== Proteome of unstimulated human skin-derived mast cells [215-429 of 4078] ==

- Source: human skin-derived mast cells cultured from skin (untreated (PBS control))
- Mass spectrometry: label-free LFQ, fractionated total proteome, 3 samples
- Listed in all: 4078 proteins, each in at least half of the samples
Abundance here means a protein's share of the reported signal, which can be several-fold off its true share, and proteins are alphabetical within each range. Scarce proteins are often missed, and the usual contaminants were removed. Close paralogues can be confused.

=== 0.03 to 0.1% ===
Symbol,Protein id,Protein name
AARS1,P49588,"Alanine--tRNA ligase, cytoplasmic"
ACAA2,P42765,"3-ketoacyl-CoA thiolase, mitochondrial"
ACADVL,P49748,"Very long-chain specific acyl-CoA dehydrogenase, mitochondrial"
ACAT1,P24752,"Acetyl-CoA acetyltransferase, mitochondrial"
ACO2,Q99798,"Aconitate hydratase, mitochondrial"
ACTR3,P61158,Actin-related protein 3
AHNAK2,Q8IVF2,Protein AHNAK2
AIFM1,O95831,"Apoptosis-inducing factor 1, mitochondrial"
AK2,P54819,"Adenylate kinase 2, mitochondrial"
AKR1A1,P14550,Aldo-keto reductase family 1 member A1
ALDH4A1,P30038,"Delta-1-pyrroline-5-carboxylate dehydrogenase, mitochondrial"
ALDOC,P09972,Fructose-bisphosphate aldolase C
ANP32A,P39687,Acidic leucine-rich nuclear phosphoprotein 32 family member A
ANXA7,P20073,Annexin A7
AP1B1,Q10567,AP-1 complex subunit beta-1
APEX1,P27695,DNA repair nuclease/redox regulator APEX1
APRT,P07741,Adenine phosphoribosyltransferase
ARF1/ARF3,P84077,ADP-ribosylation factor 1
ARF4,P18085,ADP-ribosylation factor 4
ARHGAP1,Q07960,Rho GTPase-activating protein 1
ARHGAP18,Q8N392,Rho GTPase-activating protein 18
ARHGAP25,P42331,Rho GTPase-activating protein 25
ARHGDIA,P52565,Rho GDP-dissociation inhibitor 1
ARPC1B,O15143,Actin-related protein 2/3 complex subunit 1B
ARPC3,O15145,Actin-related protein 2/3 complex subunit 3
ARPC4,P59998,Actin-related protein 2/3 complex subunit 4
ATL3,Q6DD88,Atlastin-3
ATP1A1,P05023,Sodium/potassium-transporting ATPase subunit alpha-1
ATP5F1C,P36542,"ATP synthase F(1) complex subunit gamma, mitochondrial"
ATP5F1D,P30049,"ATP synthase F(1) complex subunit delta, mitochondrial"
B2M,P61769,Beta-2-microglobulin
BCAP31,P51572,B-cell receptor-associated protein 31
BLVRA,P53004,Biliverdin reductase A
BTK,Q06187,Tyrosine-protein kinase BTK
CALU,O43852,Calumenin
CAPN1,P07384,Calpain-1 catalytic subunit
CAPNS1,P04632,Calpain small subunit 1
CAST,P20810,Calpastatin
CAT,P04040,Catalase
CAVIN2,O95810,Caveolae-associated protein 2
CBX3,Q13185,Chromobox protein homolog 3
CCT3,P49368,T-complex protein 1 subunit gamma
CCT4,P50991,T-complex protein 1 subunit delta
CCT6A,P40227,T-complex protein 1 subunit zeta
CCT7,Q99832,T-complex protein 1 subunit eta
CD44,P16070,CD44 antigen
CNDP2,Q96KP4,Cytosolic non-specific dipeptidase
CS,O75390,"Citrate synthase, mitochondrial"
CSK,P41240,Tyrosine-protein kinase CSK
CSTB,P04080,Cystatin-B
CTSB,P07858,Cathepsin B
DBI,P07108,Acyl-CoA-binding protein
DBNL,Q9UJU6,Drebrin-like protein
DCPS,Q96C86,m7GpppX diphosphatase
DDAH2,O95865,Putative hydrolase DDAH2
DDB1,Q16531,DNA damage-binding protein 1
DDOST,P39656,Dolichyl-diphosphooligosaccharide--protein glycosyltransferase 48 kDa subunit
DDX39B,Q13838,Spliceosome RNA helicase DDX39B
DECR1,Q16698,"2,4-dienoyl-CoA reductase [(3E)-enoyl-CoA-producing], mitochondrial"
DHX9,Q08211,ATP-dependent RNA helicase A
DLD,P09622,"Dihydrolipoyl dehydrogenase, mitochondrial"
DPYSL2,Q16555,Dihydropyrimidinase-related protein 2
ECH1,Q13011,"Delta(3,5)-Delta(2,4)-dienoyl-CoA isomerase, mitochondrial"
EEA1,Q15075,Early endosome antigen 1
EHD4,Q9H223,EH domain-containing protein 4
EIF3A,Q14152,Eukaryotic translation initiation factor 3 subunit A
EIF4A1,P60842,Eukaryotic initiation factor 4A-I
EPRS1,P07814,Bifunctional glutamate/proline--tRNA ligase
ETFB,P38117,Electron transfer flavoprotein subunit beta
EZR,P15311,Ezrin
FASN,P49327,Fatty acid synthase
FEN1,P39748,Flap endonuclease 1
FERMT3,Q86UX7,Fermitin family homolog 3
FUBP1,Q96AE4,Far upstream element-binding protein 1
GBE1,Q04446,"1,4-alpha-glucan-branching enzyme"
GGCT,O75223,Gamma-glutamylcyclotransferase
GLOD4,Q9HC38,Glyoxalase domain-containing protein 4
GNB2,P62879,Guanine nucleotide-binding protein G(I)/G(S)/G(T) subunit beta-2
GOLGB1,Q14789,Golgin subfamily B member 1
GOT2,P00505,"Aspartate aminotransferase, mitochondrial"
GPD1L,Q8N335,Glycerol-3-phosphate dehydrogenase 1-like protein
GPNMB,Q14956,Transmembrane glycoprotein NMB
GPX1,P07203,Glutathione peroxidase 1
GPX4,P36969,Phospholipid hydroperoxide glutathione peroxidase GPX4
GSTO1,P78417,Glutathione S-transferase omega-1
H2AZ2/H2AZ1,Q71UI9,Histone H2A.V
HDGF,P51858,Hepatoma-derived growth factor
HMGB2,P26583,High mobility group protein B2
HNRNPA0,Q13151,Heterogeneous nuclear ribonucleoprotein A0
HNRNPA1/HNRNPA1L2,P09651,Heterogeneous nuclear ribonucleoprotein A1
HNRNPA3,P51991,Heterogeneous nuclear ribonucleoprotein A3
HNRNPD,Q14103,Heterogeneous nuclear ribonucleoprotein D0
HNRNPL,P14866,Heterogeneous nuclear ribonucleoprotein L
HNRNPR,O43390,Heterogeneous nuclear ribonucleoprotein R
HP1BP3,Q5SSJ5,Heterochromatin protein 1-binding protein 3
HSD17B12,Q53GQ0,Very-long-chain 3-oxoacyl-CoA reductase
HSD17B4,P51659,Peroxisomal multifunctional enzyme type 2
HSPA4,P34932,Heat shock 70 kDa protein 4
HSPA6/HSPA7,P17066,Heat shock 70 kDa protein 6
HYOU1,Q9Y4L1,Hypoxia up-regulated protein 1
ILF3,Q12906,Interleukin enhancer-binding factor 3
IVD,P26440,"Isovaleryl-CoA dehydrogenase, mitochondrial"
KIF5B,P33176,Kinesin-1 heavy chain
KLC1,Q07866,Kinesin light chain 1
KTN1,Q86UP2,Kinectin
LAMP1,P11279,Lysosome-associated membrane glycoprotein 1
LASP1,Q14847,LIM and SH3 domain protein 1
LMNB2,Q03252,Lamin-B2
LRPPRC,P42704,"Leucine-rich PPR motif-containing protein, mitochondrial"
LRRFIP1,Q32MZ4,Leucine-rich repeat flightless-interacting protein 1
LSM2,Q9Y333,U6 snRNA-associated Sm-like protein LSm2
LYPLA1,O75608,Acyl-protein thioesterase 1
MACF1,Q9UPN3,"Microtubule-actin cross-linking factor 1, isoforms 1/2/3/4/5"
MACROH2A1,O75367,Core histone macro-H2A.1
MAP4,P27816,Microtubule-associated protein 4
MIF,P14174,Macrophage migration inhibitory factor
MVP,Q14764,Major vault protein
MYL12A/MYL12B/MYL9,P19105,Myosin regulatory light chain 12A
MYL3,P08590,Myosin light chain 3
MYO1D,O94832,Unconventional myosin-Id
NAPA,P54920,Alpha-soluble NSF attachment protein
NHERF1,O14745,Na(+)/H(+) exchange regulatory cofactor NHE-RF1
NME2/NME2P1,P22392,Nucleoside diphosphate kinase B
NPM1,P06748,Nucleophosmin
NSF,P46459,Vesicle-fusing ATPase
OPA1,O60313,"Dynamin-like GTPase OPA1, mitochondrial"
OSBP,P22059,Oxysterol-binding protein 1
OXCT1,P55809,"Succinyl-CoA:3-ketoacid coenzyme A transferase 1, mitochondrial"
PABPC1,P11940,Polyadenylate-binding protein 1
PACSIN2,Q9UNF0,Protein kinase C and casein kinase substrate in neurons protein 2
PAK2,Q13177,Serine/threonine-protein kinase PAK 2
PCBP1,Q15365,Poly(rC)-binding protein 1
PDCD6IP,Q8WUM4,Programmed cell death 6-interacting protein
PEBP1,P30086,Phosphatidylethanolamine-binding protein 1
PEPD,P12955,Xaa-Pro dipeptidase
PGM1,P36871,Phosphoglucomutase-1
PHB2,Q99623,Prohibitin-2
PITPNB,P48739,Phosphatidylinositol transfer protein beta isoform
PLCG2,P16885,"1-phosphatidylinositol 4,5-bisphosphate phosphodiesterase gamma-2"
PLEC,Q15149,Plectin
PPP2R1A,P30153,Serine/threonine-protein phosphatase 2A 65 kDa regulatory subunit A alpha isoform
PPP3R1,P63098,Calcineurin subunit B type 1
PRDX2,P32119,Peroxiredoxin-2
PRKDC,P78527,DNA-dependent protein kinase catalytic subunit
PRR14L,Q5THK1,Protein PRR14L
PSMA3,P25788,Proteasome subunit alpha type-3
PSMA4,P25789,Proteasome subunit alpha type-4
PSMA7,O14818,Proteasome subunit alpha type-7
PSME2,Q9UL46,Proteasome activator complex subunit 2
PTBP1,P26599,Polypyrimidine tract-binding protein 1
PTPRC,P08575,Receptor-type tyrosine-protein phosphatase C
PYGL,P06737,"Glycogen phosphorylase, liver form"
RAB11B,Q15907,Ras-related protein Rab-11B
RAB14,P61106,Ras-related protein Rab-14
RAB7A,P51149,Ras-related protein Rab-7a
RAN,P62826,GTP-binding nuclear protein Ran
RAP1B/RAP1BL,P61224,Ras-related protein Rap-1b
RENBP,P51606,N-acylglucosamine 2-epimerase
RHOA,P61586,Transforming protein RhoA
RPL17,P18621,Large ribosomal subunit protein uL22
RPL23A,P62750,Large ribosomal subunit protein uL23
RPL29,P47914,Large ribosomal subunit protein eL29
RPL3,P39023,Large ribosomal subunit protein uL3
RPL31,P62899,Large ribosomal subunit protein eL31
RPL5,P46777,Large ribosomal subunit protein uL18
RPL6,Q02878,Large ribosomal subunit protein eL6
RPL7,P18124,Large ribosomal subunit protein uL30
RPLP2,P05387,Large ribosomal subunit protein P2
RPN1,P04843,Dolichyl-diphosphooligosaccharide--protein glycosyltransferase subunit 1
RPS18,P62269,Small ribosomal subunit protein uS13
RPS21,P63220,Small ribosomal subunit protein eS21
RPS24,P62847,Small ribosomal subunit protein eS24
RPS3,P23396,Small ribosomal subunit protein uS3
RPS3A,P61247,Small ribosomal subunit protein eS1
RPS4X,P62701,"Small ribosomal subunit protein eS4, X isoform"
RPS9,P46781,Small ribosomal subunit protein uS4
RTCB,Q9Y3I0,RNA-splicing ligase RtcB homolog
SARNP,P82979,SAP domain-containing ribonucleoprotein
SCP2,P22307,Sterol carrier protein 2
SDCBP,O00560,Syntenin-1
SEPTIN7,Q16181,Septin-7
SH2D3C,Q8N5H7,SH2 domain-containing protein 3C
SHMT2,P34897,"Serine hydroxymethyltransferase, mitochondrial"
SLC3A2,P08195,Amino acid transporter heavy chain SLC3A2
SMC1A,Q14683,Structural maintenance of chromosomes protein 1A
SMC3,Q9UQE7,Structural maintenance of chromosomes protein 3
SND1,Q7KZF4,Staphylococcal nuclease domain-containing protein 1
SOD1,P00441,Superoxide dismutase [Cu-Zn]
SRSF1,Q07955,Serine/arginine-rich splicing factor 1
SSB,P05455,Lupus La protein
ST13,P50502,Hsc70-interacting protein
STOM,P27105,Stomatin
STX3,Q13277,Syntaxin-3
SUB1,P53999,Activated RNA polymerase II transcriptional coactivator p15
SWAP70,Q9UH65,Switch-associated protein 70
TAF15,Q92804,TATA-binding protein-associated factor 2N
TCEA1,P23193,Transcription elongation factor A protein 1
TCP1,P17987,T-complex protein 1 subunit alpha
TPM2,P07951,Tropomyosin beta chain
TPR,P12270,Nucleoprotein TPR
TRIM4,Q9C037,E3 ubiquitin-protein ligase TRIM4
TUBB,P07437,Tubulin beta chain
TXNRD1,Q16881,"Thioredoxin reductase 1, cytoplasmic"
UBA1,P22314,Ubiquitin-like modifier-activating enzyme 1
UBE2V1,Q13404,Ubiquitin-conjugating enzyme E2 variant 1
UGP2,Q16851,UTP--glucose-1-phosphate uridylyltransferase
USO1,O60763,General vesicular transport factor p115
USP5,P45974,Ubiquitin carboxyl-terminal hydrolase 5
VDAC2,P45880,Non-selective voltage-gated ion channel VDAC2
WARS1,P23381,"Tryptophan--tRNA ligase, cytoplasmic"
XPO1,O14980,Exportin-1
XRCC6,P12956,X-ray repair cross-complementing protein 6
YWHAB,P31946,14-3-3 protein beta/alpha
YWHAQ,P27348,14-3-3 protein theta
ZBTB21,Q9ULJ3,Zinc finger and BTB domain-containing protein 21